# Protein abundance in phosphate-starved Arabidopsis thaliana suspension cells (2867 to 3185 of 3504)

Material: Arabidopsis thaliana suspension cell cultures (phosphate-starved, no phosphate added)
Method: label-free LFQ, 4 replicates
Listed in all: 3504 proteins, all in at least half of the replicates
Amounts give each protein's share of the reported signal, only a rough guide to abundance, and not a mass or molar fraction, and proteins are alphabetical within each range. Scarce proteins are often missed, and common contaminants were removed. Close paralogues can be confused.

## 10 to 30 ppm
4CLL9 4-coumarate--CoA ligase-like 9 [Q84P23]
ABCB21/ABCB5/ABCB3/… ABC transporter B family member 21 [Q9M1Q9]
AGT3 Alanine--glyoxylate aminotransferase 2 homolog 2, mitochondrial [Q94AL9]
AIR9 187-kDa microtubule-associated protein AIR9 [F4IIU4]
APUM6 Pumilio homolog 6, chloroplastic [Q9C5E7]
APY1 Apyrase 1 [Q9SQG2]
ASB2 Anthranilate synthase beta subunit 2, chloroplastic [Q9FJM5]
ASE3 Amidophosphoribosyltransferase 3, chloroplastic [Q9T0J5]
At1g04430 Probable methyltransferase PMT8 [Q940J9]
AT1G15420.2 WD repeat protein
At1g22800 Putative methyltransferase At1g22800, mitochondrial [O80543]
At1g23280 MAK16 protein-like protein [AT1G23280]
At1g27190 Probable inactive receptor kinase At1g27190 [O04567]
At1g33040 Nascent polypeptide-associated complex subunit alpha-like protein 5 [Q8LGC6]
AT1G34220.2 Regulator of Vps4 activity in the MVB pathway protein
AT1G50140 P-loop containing nucleoside triphosphate hydrolases superfamily protein
AT1G60620 RNA polymerase I subunit 43
AT2G04280.1 calcium ion-binding protein
AT2G22795 Uncharacterized protein
AT2G24290 ubiquitin-associated protein (DUF1068)
At2g26680 FkbM family methyltransferase [AT2G26680]
At2g28600 P-loop containing nucleoside triphosphate hydrolases superfamily protein [AT2G28600]
At2g33630 NAD(P)-binding Rossmann-fold superfamily protein [AT2G33630]
AT2G36290 alpha/beta-Hydrolases superfamily protein
At3g01160 pre-rRNA-processing ESF1-like protein [AT3G01160]
AT3G03270 Adenine nucleotide alpha hydrolases-like superfamily protein
At3g04480 endoribonuclease [AT3G04480]
AT3G07090 PPPDE putative thiol peptidase family protein
AT3G07170 Sterile alpha motif (SAM) domain-containing protein
AT3G07810 RNA-binding (RRM/RBD/RNP motifs) family protein
At3g10530 Transducin/WD40 repeat-like superfamily protein [AT3G10530]
At3g12130 Zinc finger CCCH domain-containing protein 36 [Q9C7C3]
At3g12410 Polynucleotidyl transferase%2C ribonuclease H-like superfamily protein [AT3G12410]
AT3G15290 3-hydroxyacyl-CoA dehydrogenase family protein
AT3G19990 E3 ubiquitin-protein ligase
AT3G20920 translocation protein-like protein
At3g44380 Late embryogenesis abundant (LEA) hydroxyproline-rich glycoprotein family [AT3G44380]
AT3G52050 5-3 exonuclease family protein
AT3G52660.3 RNA-binding (RRM/RBD/RNP motifs) family protein
AT3G52760 Integral membrane Yip1 family protein
AT3G57000.1 nucleolar essential protein-like protein
AT4G02120.5 CTP synthase family protein
AT4G04180 P-loop containing nucleoside triphosphate hydrolases superfamily protein
At4g10100 Molybdopterin synthase sulfur carrier subunit [Q9S7A3]
At4g11175 Translation initiation factor IF-1, chloroplastic [O82499]
AT4G14350.3 AGC (cAMP-dependent%2C cGMP-dependent and protein kinase C) kinase family protein
AT4G22285 Ubiquitin C-terminal hydrolases superfamily protein
At4g23540 ARM repeat superfamily protein [AT4G23540]
At4g27130/At1g54290 Protein translation factor SUI1 homolog 1 [P41568]
At4g34150 Calcium-dependent lipid-binding (CaLB domain) family protein [AT4G34150]
AT4G39820 Tetratricopeptide repeat (TPR)-like superfamily protein
AT4G39960.2 Molecular chaperone Hsp40/DnaJ family protein
AT5G04420 Galactose oxidase/kelch repeat superfamily protein
At5g04600 RNA-binding (RRM/RBD/RNP motifs) family protein [AT5G04600]
At5g08420 RNA-binding KH domain-containing protein [AT5G08420]
AT5G08580.2 Calcium-binding EF hand family protein
At5g14820/At3g62540/At3g62470 Pentatricopeptide repeat-containing protein At5g14820, mitochondrial [Q9LEQ7]
AT5G15270 RNA-binding KH domain-containing protein
At5g15750 Alpha-L RNA-binding motif/Ribosomal protein S4 family protein [AT5G15750]
AT5G16280.2 Tetratricopeptide repeat (TPR)-like superfamily protein
At5g19050 alpha/beta-Hydrolases superfamily protein [AT5G19050]
At5g24690 plant/protein%2C putative (DUF3411) [AT5G24690]
At5g24760 Alcohol dehydrogenase-like 6 [Q8LEB2]
At5g24840 tRNA (guanine-N(7)-)-methyltransferase [Q8GXB7]
AT5G25770 alpha/beta-Hydrolases superfamily protein
At5g28040 Probable transcription factor At5g28040 [F4K5T4]
AT5G49210 stress response NST1-like protein
At5g60590 DHBP synthase RibB-like alpha/beta domain-containing protein [AT5G60590]
At5g64380 Inositol monophosphatase family protein [AT5G64380]
At5g66090 cell wall integrity/stress response component [AT5G66090]
AT5G66200.1 armadillo repeat only 2
AT5G66860.1 Ribosomal protein L25/Gln-tRNA synthetase%2C anti-codon-binding domain-containing protein
BTF3 Basic transcription factor 3 [Q9SMW7]
CATHB2 Cathepsin B-like protease 2 [Q93VC9]
CFIS2 Pre-mRNA cleavage factor Im 25 kDa subunit 2 [Q8GXS3]
CHER1 Choline transporter protein 1 [Q94AN2]
CLASP CLIP-associated protein [Q8RWY6]
COAD Phosphopantetheine adenylyltransferase [Q9ZPV8]
COG1 Conserved oligomeric Golgi complex subunit 1 [Q9FFF3]
CPSF73-I Cleavage and polyadenylation specificity factor subunit 3-I [Q9C952]
CSN7 COP9 signalosome complex subunit 7 [Q94JU3]
CUL4 Cullin-4 [Q8LGH4]
CURT1D Protein CURVATURE THYLAKOID 1D, chloroplastic [Q8LDD3]
CYP51G1 Sterol 14-demethylase [Q9SAA9]
CYP63 Peptidyl-prolyl cis-trans isomerase CYP63 [Q9LY75]
CYP74A Allene oxide synthase, chloroplastic [Q96242]
CYS4 Cysteine proteinase inhibitor 4 [Q84WT8]
DELTA-ADR AP-3 complex subunit delta [Q9C744]
DJA6 Chaperone protein dnaJ A6, chloroplastic [Q9SJZ7]
DRG1/DRG2 Developmentally-regulated G-protein 1 [Q9LQK0]
EIF4B3 Eukaryotic translation initiation factor 4B3 [Q9SZP8]
EOL1 Protein ENHANCER OF LHP1 1 [F4JF14]
FFC Signal recognition particle subunit SRP54, chloroplastic [P37107]
FLS2 LRR receptor-like serine/threonine-protein kinase FLS2 [Q9FL28]
FTSH2 ATP-dependent zinc metalloprotease FTSH 2, chloroplastic [O80860]
GATB Glutamyl-tRNA(Gln) amidotransferase subunit B, chloroplastic/mitochondrial [Q9FV81]
GB1 Guanine nucleotide-binding protein subunit beta [P49177]
GDPD5 Glycerophosphodiester phosphodiesterase GDPD5 [Q9C907]
GIP1 GBF-interacting protein 1 [Q8VZS6]
GNL1 ARF guanine-nucleotide exchange factor GNL1 [Q9FLY5]
HDA6 Histone deacetylase 6 [Q9FML2]
HISN3 1-(5-phosphoribosyl)-5-[(5-phosphoribosylamino)methylideneamino] imidazole-4-carboxamide isomerase HISN3, chloroplastic [O82782]
HMA5 Probable copper-transporting ATPase HMA5 [Q9SH30]
HPR Glycerate dehydrogenase HPR, peroxisomal [Q9C9W5]
HXK3 Hexokinase-3 [Q9LPS1]
KAT1 3-ketoacyl-CoA thiolase 1, peroxisomal [Q8LF48]
KTI12 Protein KTI12 homolog [Q9LMH0]
LDL1 Lysine-specific histone demethylase 1 homolog 1 [Q8VXV7]
LIG1 DNA ligase 1 [Q42572]
LSM8 Sm-like protein LSM8 [Q8VYI0]
MAD1 Mitotic spindle checkpoint protein MAD1 [Q9LTY1]
MDN1 Midasin [A0A1P8AUY4]
MIND1 Septum site-determining protein minD homolog, chloroplastic [Q9MBA2]
MPK6 Mitogen-activated protein kinase 6 [Q39026]
MSRB2 Peptide methionine sulfoxide reductase B2, chloroplastic [Q9C5C8]
NAT12 Nucleobase-ascorbate transporter 12 [Q3E7D0]
NFYB1 Nuclear transcription factor Y subunit B-1 [Q9SLG0]
NUG2 Nuclear/nucleolar GTPase 2 [Q9C923]
NUP54 Nuclear pore complex protein NUP54 [Q8GYF7]
NUP88 Nuclear pore complex protein NUP88 [Q9FFK6]
NUP96 Nuclear pore complex protein NUP96 [Q8LLD0]
OEP64 Outer envelope protein 64, chloroplastic [Q9LVH5]
OM64 Outer envelope protein 64, mitochondrial [F4KCL7]
OSB4 Protein OSB4, chloroplastic [Q9FYJ2]
PCN WD repeat-containing protein PCN [Q8RXU6]
PDAT1 Phospholipid:diacylglycerol acyltransferase 1 [Q9FNA9]
PDLP1 Plasmodesmata-located protein 1 [Q8GXV7]
PER12 Peroxidase 12 [Q96520]
PEX19-1 Peroxisome biogenesis protein 19-1 [Q9SRQ3]
PGPS1 CDP-diacylglycerol--glycerol-3-phosphate 3-phosphatidyltransferase 1, chloroplastic/mitochondrial [O80952]
PGRL1B PGR5-like protein 1B, chloroplastic [Q8GYC7]
PIRL4 Plant intracellular Ras-group-related LRR protein 4 [Q9SVW8]
PKL CHD3-type chromatin-remodeling factor PICKLE [Q9S775]
PLP3B/PLP3A Thioredoxin domain-containing protein PLP3B [Q8LCV1]
PLPZETA2 Phospholipase D zeta 2 [Q9M9W8]
PRL1/PRL2 Protein pleiotropic regulatory locus 1 [Q42384]
PSD Exportin-T [Q7PC79]
PTI11 PTI1-like tyrosine-protein kinase 1 [Q8H1G6]
PUKI Pseudouridine kinase [Q94AT3]
PURA1 Transcription factor Pur-alpha 1 [Q9SKZ1]
PUX13 Plant UBX domain-containing protein 13 [Q9C5G7]
RAE1 Protein RAE1 [Q38942]
RBOHD Respiratory burst oxidase homolog protein D [Q9FIJ0]
RDM16 Protein RDM16 [Q9C7E7]
REIL2 Cytoplasmic 60S subunit biogenesis factor REI1 homolog 2 [Q9ZQ18]
RH10 DEAD-box ATP-dependent RNA helicase 10 [Q8GY84]
RH27 DEAD-box ATP-dependent RNA helicase 27 [Q9SB89]
RH51 DEAD-box ATP-dependent RNA helicase 51 [Q9LIH9]
RLF Cytochrome b5 domain-containing protein RLF [Q9LXD1]
rpl14 Large ribosomal subunit protein uL14c [P56792]
RPL9D Large ribosomal subunit protein uL6x [Q9SZX9]
RST1 Protein RST1 [Q7XZF5]
S-ACP-DES1 Stearoyl-[acyl-carrier-protein] 9-desaturase 1, chloroplastic [Q9LF04]
SCYL2B SCY1-like protein 2 B [Q9C9H8]
SDHAF2 Succinate dehydrogenase assembly factor 2, mitochondrial [Q9FI44]
SF1 Splicing factor-like protein 1 [Q9LU44]
SGS3 Protein SUPPRESSOR OF GENE SILENCING 3 [Q9LDX1]
SHM1 Serine hydroxymethyltransferase 1, mitochondrial [Q9SZJ5]
SUC3 Sucrose transport protein SUC3 [O80605]
SUFE1 SufE-like protein 1, chloroplastic/mitochondrial [Q84W65]
SWI3D SWI/SNF complex subunit SWI3D [Q8VY05]
SYN4 Sister chromatid cohesion 1 protein 4 [Q8W1Y0]
TFCA Tubulin-folding cofactor A [O04350]
TFCE Tubulin-folding cofactor E [Q8GRL7]
TOM20-3 Mitochondrial import receptor subunit TOM20-3 [P82874]
TPK1 Thiamine pyrophosphokinase 1 [B9DGU7]
TRE1 Trehalase [Q9SU50]
UCH2 Ubiquitin carboxyl-terminal hydrolase 2 [O04482]
UGT71B7 UDP-glycosyltransferase 71B7 [Q9LSY5]
UGT86A2 UDP-glycosyltransferase 86A2 [Q9ZUV0]
URT1 UTP:RNA uridylyltransferase 1 [O64642]
UXS5/UXS6 UDP-glucuronic acid decarboxylase 5 [Q9SN95]
WDR26 WD repeat-containing protein 26 homolog [Q9FNN2]
WDR5A COMPASS-like H3K4 histone methylase component WDR5A [Q9M2Z2]

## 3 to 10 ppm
AATP1 ADP,ATP carrier protein 1, chloroplastic [Q39002]
ABCA10 ABC transporter A family member 10 [Q9FLT4]
ADK Adenylate kinase 1, chloroplastic [Q9ZUU1]
AGO4 Protein argonaute 4 [Q9ZVD5]
APC2 Calcium-dependent mitochondrial ATP-magnesium/phosphate carrier protein 2 [Q9FI43]
APXT L-ascorbate peroxidase T, chloroplastic [Q42593]
ARC6 Protein ACCUMULATION AND REPLICATION OF CHLOROPLASTS 6, chloroplastic [Q9FIG9]
AT1G01800 NAD(P)-binding Rossmann-fold superfamily protein
At1g05270 TraB family protein [AT1G05270]
AT1G05730 FAM136A-like protein (DUF842)
At1g07210 Ribosomal protein S18 [AT1G07210]
At1g09150 pseudouridine synthase and archaeosine transglycosylase (PUA) domain-containing protein [AT1G09150]
At1g10490 RNA cytidine acetyltransferase 1 [Q9XIK4]
AT1G21080 DNAJ heat shock N-terminal domain-containing protein
AT1G23180 ARM repeat superfamily protein
At1g27900 Probable pre-mRNA-splicing factor ATP-dependent RNA helicase DEAH4 [Q93Y16]
At1g36730 Probable eukaryotic translation initiation factor 5-1 [Q9C8F1]
At1g47710 Serpin-ZX [Q9S7T8]
At1g52600 Peptidase S24/S26A/S26B/S26C family protein [AT1G52600]
At1g59960 NAD(P)-linked oxidoreductase superfamily protein [AT1G59960]
AT1G67950 RNA-binding (RRM/RBD/RNP motifs) family protein
AT1G78040 Pollen Ole e 1 allergen and extensin family protein
At2g01410 NHL domain-containing protein [AT2G01410]
AT2G14835 RING/U-box superfamily protein
At2g20330 Transducin/WD40 repeat-like superfamily protein [AT2G20330]
At2g21440 RNA-binding (RRM/RBD/RNP motifs) family protein [AT2G21440]
AT2G23820 Metal-dependent phosphohydrolase
AT2G30000.1 PHF5-like protein
At2g31410 coiled-coil protein [AT2G31410]
AT2G32850 Protein kinase superfamily protein
At2g37990 Ribosome biogenesis regulatory protein homolog [Q9SH88]
AT3G01590 Galactose mutarotase-like superfamily protein
At3g02320 tRNA (guanine(26)-N(2))-dimethyltransferase 2 [Q9SRU7]
At3g05070 Cwf18 pre-mRNA splicing factor [AT3G05070]
AT3G06670.1 binding protein
At3g07640 period circadian protein [AT3G07640]
AT3G11950.5 TRAF-like superfamily protein
AT3G12915.1 Ribosomal protein S5/Elongation factor G/III/V family protein
AT3G15690.2 Single hybrid motif superfamily protein
At3g48380 Probable Ufm1-specific protease [Q9STL8]
At3g51140 DnaJ (DUF3353) [AT3G51140]
At3g52240 transcriptional regulator ATRX [AT3G52240]
At4g11060 Single-stranded DNA-binding protein, mitochondrial [Q84J78]
At4g11790 Pleckstrin homology (PH) domain superfamily protein [AT4G11790]
AT4G23730 Galactose mutarotase-like superfamily protein
AT4G23860 PHD finger protein-like protein
AT5G05180 myosin heavy chain%2C striated protein
At5g11240 transducin family protein / WD-40 repeat family protein [AT5G11240]
AT5G11720.1 Glycosyl hydrolases family 31 protein
At5g13200 GEM-like protein 5 [Q9LYV6]
At5g14600 S-adenosyl-L-methionine-dependent methyltransferases superfamily protein [AT5G14600]
At5g16870 Peptidyl-tRNA hydrolase II (PTH2) family protein [AT5G16870]
At5g22100 Probable RNA 3'-terminal phosphate cyclase-like protein [Q9C578]
At5g27330 Prefoldin chaperone subunit family protein [AT5G27330]
AT5G27395 Mitochondrial inner membrane translocase complex%2C subunit Tim44-related protein
AT5G38720.1 ribosomal RNA-processing 7 protein
AT5G47860.1 Gut esterase (DUF1350)
AT5G52410 oxidoreductase/transition metal ion-binding protein
At5g55050 GDSL esterase/lipase At5g55050 [Q9FIA1]
At5g58090 Glucan endo-1,3-beta-glucosidase 6 [Q93Z08]
AT5G61820 stress up-regulated Nod 19 protein
At5g65950 trafficking protein particle complex subunit-like protein [AT5G65950]
B''ALPHA Serine/threonine protein phosphatase 2A regulatory subunit B''alpha [Q9XGR4]
B''BETA/B''GAMMA Serine/threonine protein phosphatase 2A regulatory subunit B''beta [Q5QIT3]
BETAB-AD Beta-adaptin-like protein B [Q9SUS3]
BSK6/BSK5 Serine/threonine-protein kinase BSK6 [Q9M324]
C50 Chaperone protein dnaJ 50 [Q8GUN6]
CBSDUF1 DUF21 domain-containing protein At4g14240 [Q67XQ0]
CDI Protein CDI [Q9XIP8]
CITRX Thioredoxin-like protein CITRX, chloroplastic [Q9M7X9]
CLPP6 ATP-dependent Clp protease proteolytic subunit 6, chloroplastic [Q9SAA2]
CPFTSY Cell division protein FtsY homolog, chloroplastic [O80842]
DUF7 DUF724 domain-containing protein 7 [Q8H0V4]
EBM Mannosylglycoprotein endo-beta-mannosidase [Q75W54]
EXO70A1 Exocyst complex component EXO70A1 [Q9LZD3]
FAD6 Omega-6 fatty acid desaturase, chloroplastic [P46312]
FATA Oleoyl-acyl carrier protein thioesterase 1, chloroplastic [Q42561]
FC1 Ferrochelatase-1, chloroplastic/mitochondrial [P42043]
FIP1 GEM-like protein 1 [Q9SE96]
G6PD1 Glucose-6-phosphate 1-dehydrogenase 1, chloroplastic [Q43727]
GFAT1 Glutamine--fructose-6-phosphate aminotransferase [isomerizing] 1 [Q9LIP9]
GK-2 Guanylate kinase 2 [Q9M682]
GLCAK1/GLCAK2 Glucuronokinase 1 [Q93ZC9]
GN ARF guanine-nucleotide exchange factor GNOM [Q42510]
GRH1 GRR1-like protein 1 [Q9ZR12]
GRIP Protein GRIP [Q8S2T0]
HAG1 Histone acetyltransferase GCN5 [Q9AR19]
HDA5 Histone deacetylase 5 [Q8RX28]
HOS1 E3 ubiquitin-protein ligase HOS1 [Q84JU6]
KIN14A Kinesin-like protein KIN-14A [Q9LX99]
LCB1 Long chain base biosynthesis protein 1 [Q94IB8]
LCKB2 Sphingoid long-chain bases kinase 2, mitochondrial [O82359]
LHT1 Lysine histidine transporter 1 [Q9FKS8]
MAP70.4/MAP70.3/MAP70.1/… Microtubule-associated protein 70-4 [Q9LQU7]
MES2 Methylesterase 2 [O80476]
MET1 Protein MET1, chloroplastic [Q94BS2]
MOS1 Protein MODIFIER OF SNC1 1 [Q9SB63]
MOS4 Pre-mRNA-splicing factor SPF27 homolog [Q949S9]
MPP10 M phase phosphoprotein 10 [Q9FJY5]
NAC052 NAC domain containing protein 52 [Q9SQY0]
NCBP Eukaryotic translation initiation factor NCBP [Q9FK59]
NLE1 Notchless protein homolog [Q9FLX9]
NOC3 Nucleolar complex-associated protein 3 [F4IDJ0]
NRPA2 DNA-directed RNA polymerase I subunit 2 [F4I366]
OTU1 OVARIAN TUMOR DOMAIN-containing deubiquitinating enzyme 1 [Q8LG98]
P2 NADP-dependent alkenal double bond reductase P2 [Q39173]
PATROL1 Protein unc-13 homolog [Q8RX56]
PFK2 ATP-dependent 6-phosphofructokinase 2 [Q9FIK0]
PGDH3 D-3-phosphoglycerate dehydrogenase 3, chloroplastic [Q9LT69]
PHOX4 Protein PHOX4 [F4JTI1]
PNC1 Peroxisomal adenine nucleotide carrier 1 [Q9MA90]
PPDK Pyruvate, phosphate dikinase 1, chloroplastic [O23404]
PRA1B4 PRA1 family protein B4 [O80915]
PREP2 Presequence protease 2, chloroplastic/mitochondrial [Q8VY06]
PRF4 Profilin-4 [Q38904]
PRMT12 Probable protein arginine N-methyltransferase 1.2 [O82210]
RABA2C Ras-related protein RABA2c [Q96283]
RH13 DEAD-box ATP-dependent RNA helicase 13 [Q93Y39]
RH29 Putative DEAD-box ATP-dependent RNA helicase 29 [O49289]
RH32 DEAD-box ATP-dependent RNA helicase 32 [Q9FFT9]
RNU1 U1 small nuclear ribonucleoprotein 70 kDa [Q42404]
RPI1 Probable ribose-5-phosphate isomerase 1 [Q9C998]
RTNLB5 Reticulon-like protein B5 [O82352]
SAMC1 S-adenosylmethionine carrier 1, chloroplastic/mitochondrial [Q94AG6]
SCC3 Sister-chromatid cohesion protein 3 [O82265]
SCD1 DENN domain and WD repeat-containing protein SCD1 [Q8RXA7]
SCL33 Serine/arginine-rich SC35-like splicing factor SCL33 [Q9SEU4]
SMC5 Structural maintenance of chromosomes protein 5 [Q9LFS8]
SNX2A Sorting nexin 2A [Q8L5Z7]
SPPL1 Signal peptide peptidase-like 1 [Q93Z32]
SWA1 Protein SLOW WALKER 1 [O82266]
SWAP1 SUPPRESSOR-OF-WHITE-APRICOT/SURP RNA-binding domain containing protein 1 [O49570]
SYCO Cysteine--tRNA ligase, chloroplastic/mitochondrial [F4IPY2]
SYD Chromatin structure-remodeling complex protein SYD [F4IHS2]
TOR1 Microtubule-associated protein TORTIFOLIA1 [Q9T041]
TPS11 Probable alpha,alpha-trehalose-phosphate synthase [UDP-forming] 11 [Q9ZV48]
TRX4 Thioredoxin H4 [Q39239]
UGT80A2 Sterol 3-beta-glucosyltransferase UGT80A2 [Q9M8Z7]
UGT92A1 UDP-glycosyltransferase 92A1 [Q9LXV0]
UMK2 Probable UMP-CMP kinase 2 [Q6NMK6]
VPS28-1 Vacuolar protein sorting-associated protein 28 homolog 1 [O65421]
VPS29 Vacuolar protein sorting-associated protein 29 [Q9STT2]
WDL5 Protein WVD2-like 5 [Q94C48]
WIT2 WPP domain-interacting tail-anchored protein 2 [A8MQR0]
XI-1 Myosin-5 [Q39160]